== Taf9, Transcription initiation factor TFIID subunit 9, Mus musculus [Q8VI33] ==

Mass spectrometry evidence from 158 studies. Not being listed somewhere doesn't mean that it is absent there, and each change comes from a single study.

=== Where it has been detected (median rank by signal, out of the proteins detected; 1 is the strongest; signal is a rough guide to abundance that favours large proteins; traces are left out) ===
- hepatoma cells; #1800 of 8600 (1 study)
- dentate gyrus; #1400 of 4700 (1 study)
- pancreatic cancer organoids; #1700 of 5100 (1 study)
- femur; #1900 of 6200 (1 study)
- forearm bone; #2100 of 6400 (1 study)
- pelvis; #2100 of 6100 (1 study)
- CGR8 cells; #2300 of 6000 (1 study)
- microglia; #2500 of 6700 (4 studies, 2300 to 4600)
- preCFU-E bone marrow progenitors; #2100 of 4400 (1 study)
- pluripotent stem cells; #2700 of 7000 (1 study)
- γδT17 cells; #2500 of 6100 (1 study)
- round spermatids; #2600 of 6100 (2 studies, 2000 to 3200)
- Th17 cells; #2600 of 6000 (1 study)
- fetal liver HSPCs; #2100 of 3800 (1 study)
- Pfa1 cells; #2200 of 4100 (1 study)
- testis; #3200 of 8500 (4 studies, 2100 to 5100)
- embryonic stem cells; #2500 of 5200 (17 studies, middle half 2100 to 2800)
- muscle stem cells; #2900 of 6900 (1 study)
- spermatogonia; #3000 of 7300 (1 study)
- hematopoietic progenitor cells; #2900 of 6600 (1 study)
- spermatocytes; #3000 of 7000 (1 study)
- induced regulatory T cells; #2200 of 3800 (1 study)
- CD4+ T cells; #3000 of 7100 (7 studies, 2500 to 3600)
- head; #2800 of 5800 (1 study)
- somites; #3200 of 7500 (1 study)
- posterior presomitic mesoderm; #3200 of 7400 (1 study)
- CD8+ T cells; #3100 of 6700 (9 studies, middle half 2400 to 3500)
- preMegE bone marrow progenitors; #2400 of 4200 (1 study)
- anterior presomitic mesoderm; #3200 of 7500 (1 study)
- pancreatic cancer cells; #3200 of 7100 (1 study)
- BV-2 cells; #3200 of 7100 (2 studies, 2500 to 3900)
- BMA3.1A7 cells; #2900 of 5500 (1 study)
- mIMCD-3 cells; #2700 of 5100 (2 studies, 2700 to 2800)
- bone marrow monocytes; #2600 of 4200 (1 study)
- blood progenitor cells; #3600 of 8300 (1 study)
- skeletal muscle; #3600 of 7500 (2 studies, 3300 to 3800)
- bone marrow pro/pre-B cells; #2700 of 4200 (1 study)
- embryo; #3100 of 5700 (1 study)
- retina; #3200 of 5900 (4 studies, 2100 to 3800)
- marginal zone B cells; #2900 of 4900 (1 study)
- splenic marginal zone B cells; #2900 of 4900 (1 study)
- immortalized bone marrow-derived macrophages; #3300 of 6300 (1 study)
- neuroblastoma tumor; #3800 of 8200 (2 studies, 3500 to 4200)
- kidney glomerulus; #4000 of 8800 (1 study)
- lymph node T cells; #3600 of 7000 (1 study)
- ovary; #3800 of 7900 (1 study)
- Hepa 1-6 cells; #2900 of 4500 (1 study)
- thymus; #3800 of 7900 (2 studies, 3600 to 4000)
- J774A.1 cells; #3300 of 5900 (1 study)
- embryonic fibroblasts; #3600 of 6800 (13 studies, middle half 2700 to 4100)
- intestine; #3900 of 7800 (2 studies, 3100 to 4700)
- B cells; #3600 of 6800 (2 studies, 2900 to 4300)
- T cells; #3600 of 6500 (2 studies, 3400 to 3700)
- MEF cells; #3200 of 5100 (1 study)
- ML-1 cells; #3700 of 7000 (1 study)
- cytotoxic T cells; #3600 of 6600 (5 studies, 3400 to 4300)
- hepatocytes; #3700 of 6600 (3 studies, 2200 to 4300)
- LLC cells; #3300 of 5500 (1 study)
- spleen B cells; #3500 of 5900 (2 studies, 3000 to 4100)
- gastruloids; #3400 of 5500 (1 study)
- embryonic cerebral cortex; #3700 of 6200 (2 studies, 3500 to 3900)
- RAW264.7 cells; #3700 of 6200 (1 study)
- spinal cord stem cell cultures; #4200 of 7700 (1 study)
- liver; #3900 of 6500 (6 studies, 1800 to 5200)
- activated B cells; #4300 of 7800 (2 studies, 3800 to 4700)
- cerebellum; #3800 of 6200 (2 studies, 3500 to 4100)
- lung adenocarcinoma cells; #3600 of 5500 (1 study)
- mast cells; #4000 of 6600 (1 study)
- kidney; #4300 of 7500 (2 studies, 3400 to 5200)
- pancreatic epithelial cells; #3600 of 5400 (1 study)
- lung fibroblasts; #4200 of 7100 (1 study)
- small intestine; #4100 of 6900 (1 study)
- brain; #4800 of 9400 (1 study)
- LM3 cells; #3800 of 5800 (1 study)
- splenic red pulp macrophages; #4000 of 6400 (1 study)
- cardiac outflow tract; #4000 of 6200 (1 study)
- bone marrow-derived macrophages; #4100 of 6400 (4 studies, 3300 to 4700)
- NIH-3T3 cells; #4300 of 6800 (3 studies, 2700 to 4300)
- cortical neurons; #4400 of 7000 (2 studies, 3200 to 5600)
- spleen; #4700 of 7900 (4 studies, 3600 to 5200)
- Th2 cells; #4500 of 7100 (1 study)
- IMG microglial cells; #4700 of 7700 (2 studies, 4500 to 4900)
- peritoneal macrophages; #4500 of 6800 (1 study)
- hippocampus; #4800 of 7600 (2 studies, 4600 to 5000)
- bone marrow inflammatory monocytes; #4500 of 6700 (1 study)
- cortex; #4500 of 6700 (1 study)
- striatum; #5800 of 8800 (1 study)

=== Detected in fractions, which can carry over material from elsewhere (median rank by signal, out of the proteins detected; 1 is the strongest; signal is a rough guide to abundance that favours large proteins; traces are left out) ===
- brain microvessels, microvascular fragments; #1000 of 9100 (1 study)
- pluripotent stem cells, chromatin; #1400 of 5600 (1 study)
- embryonic stem cells, nucleus; #1600 of 6700 (1 study)

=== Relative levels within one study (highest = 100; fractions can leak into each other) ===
- microglia 100, BV-2 cells 39, cultured microglia 8
- paw skin 100, dorsal spinal cord 8
- fractions of neural stem cells: nucleus 100, whole 42, cytosol 35

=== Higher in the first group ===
- dTAG degrader (2 h) vs control, in acid-extracted histone fraction of Hdac1/2-deleted mouse embryonic stem cells expressing HDAC1-FKBP12(F36V): 3.2× (n=4)
- dTAG degrader (6 h) vs control, in acid-extracted histone fraction of Hdac1/2-deleted mouse embryonic stem cells expressing HDAC1-FKBP12(F36V): 3.1× (n=4)
- LPS (6 h) vs untreated, in MARCKS knockout cells, in immortalized mouse macrophages with CRISPR MARCKS knockout: 2.1× (n=3)
- LPS (24 h) vs untreated, in MARCKS knockout cells, in immortalized mouse macrophages with CRISPR MARCKS knockout: 2× (n=3)
- wild-type Citrobacter rodentium infection vs uninfected, in intestinal epithelial cells isolated from the colon of mice: 1.4× (n=2)
- Foxn1 overexpression vs GFP control, both in hypoxia, in cultured mouse keratinocytes co-cultured with dermal fibroblasts: 5.3×

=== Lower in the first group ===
- activated vs naive, in primary B cells from mouse lymph nodes: 1.6× (n=3)
- LPS and IL-4 (24 h) vs naive, in CD19+ B cells sorted from lymph nodes of adult C57BL/6 mice: 1.7× (n=3)
- anti-CD40 (40 h) vs naive, in B cells purified from lymph nodes of adult C57BL/6 mice: 1.6× (n=3)
- Compound 27 Elovl1 inhibitor (5 days) vs vehicle, in cytoplasmic fraction of bone marrow cells from INR leukemic mice co-cultured with bone marrow endothelial cells: 1.6× (n=3)
- 24 h 2D culture of primary hepatocytes vs whole liver, in primary hepatocytes isolated from liver of adult male C57BL/6NTac mice and 2D-cultured vs liver of adult male C57BL/6NTac mice: 4.2× (n=8)

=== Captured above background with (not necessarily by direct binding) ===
- BRD2 (anti-mAID) pull-down vs IgG control, in anti-mAID pull-downs from nuclear extracts of mouse embryonic stem cells with endogenous BRD2-mAID-V5: quantified only in BRD2 pull-down (n=3)
- Biotin-pd7SK pull-down vs scrambled Biotin-scr control, in streptavidin pull-downs with biotinylated RNA oligonucleotides from lysate of mouse NSC-34 cells: quantified only in 7SK pull-down (n=3)

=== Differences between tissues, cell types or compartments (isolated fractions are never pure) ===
- nucleus vs whole cell input, in mouse neural stem cells: 2.4× higher (n=4)
- nucleus vs cytosol, in mouse neural stem cells: 2.8× higher (n=4)

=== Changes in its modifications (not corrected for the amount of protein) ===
- S149 phosphorylation (Q8VI33): LY2090314 (100 nM, 20 min) vs DMSO, in mouse 3T3-L1 adipocytes differentiated in culture: 2.4× higher (n=4)
- S149 phosphorylation (Q8VI33): insulin (100 nM, 10 min) vs no insulin, in control cells, in mouse 3T3-L1 adipocytes differentiated in culture: 3.6× higher (n=6)
- S149 phosphorylation (Q8VI33): insulin (100 nM, 10 min) vs no insulin, in dexamethasone-treated cells, in mouse 3T3-L1 adipocytes differentiated in culture: 3.6× higher (n=4)
- S149 phosphorylation (Q8VI33): insulin (100 nM, 10 min) vs no insulin, in TNF-treated cells, in mouse 3T3-L1 adipocytes differentiated in culture: 2.9× higher (n=4); this study has 3 more such comparisons
- S149 phosphorylation (Q8VI33): EPO vs untreated, wild-type JAK2, in mouse Ba/F3 pro-B cells expressing JAK2: 4.1× higher (n=4)
- S149 phosphorylation (Q8VI33): ruxolitinib and EPO vs EPO alone, wild-type JAK2, in mouse Ba/F3 pro-B cells expressing JAK2: 3.1× lower (n=4)
- S149 phosphorylation (Q8VI33): quizartinib (1.5 h) vs untreated, in mouse Ba/F3 cells expressing FLT3-ITD with the insertion in the juxtamembrane domain: 5.3× lower (n=4)
- S149 phosphorylation (Q8VI33): quizartinib (24 h) vs untreated, in mouse Ba/F3 cells expressing FLT3-ITD with the insertion in the juxtamembrane domain: 2.6× lower (n=4)
- S149 phosphorylation (Q8VI33): HBSS starvation (1 h) vs fed DMEM, in ULK1-re-expressing cells, in ULK1/ULK2 double knockout mouse embryonic fibroblasts: 2.1× lower (n=5)
- S149 phosphorylation (Q8VI33): 72 h of epiblast-like cell induction vs untreated, in mouse embryonic stem cells (E14TG2a) differentiated towards epiblast-like cells: 3.9× lower (n=4)
- S154 phosphorylation (Q8VI33): insulin (100 nM, 10 min) vs no insulin, in control cells, in mouse 3T3-L1 adipocytes differentiated in culture: 8.2× lower (n=6)
- S155 phosphorylation (Q8VI33): insulin (100 nM, 10 min) vs no insulin, in control cells, in mouse 3T3-L1 adipocytes differentiated in culture: 12× lower (n=6)
- S155 phosphorylation (Q8VI33): insulin (100 nM, 10 min) vs no insulin, in MPQ-treated cells, in mouse 3T3-L1 adipocytes differentiated in culture: 14× lower (n=4)
- S158 phosphorylation (Q8VI33): insulin (100 nM, 10 min) vs no insulin, in dexamethasone-treated cells, in mouse 3T3-L1 adipocytes differentiated in culture: 9.5× lower (n=4)
- S196 phosphorylation (Q8VI33): etoposide (0.5 µM, 4 h) vs untreated, in mouse embryonic stem cells grown in SILAC medium: 2.7× lower (n=2)
- T159 phosphorylation (Q8VI33): JAK2 V617F vs wild-type JAK2, both untreated, in mouse Ba/F3 pro-B cells expressing JAK2: 2.4× lower (n=4)
- T159 phosphorylation (Q8VI33): quizartinib (24 h) vs untreated, in mouse Ba/F3 cells expressing FLT3-ITD with the insertion in the juxtamembrane domain: 3.4× higher (n=4)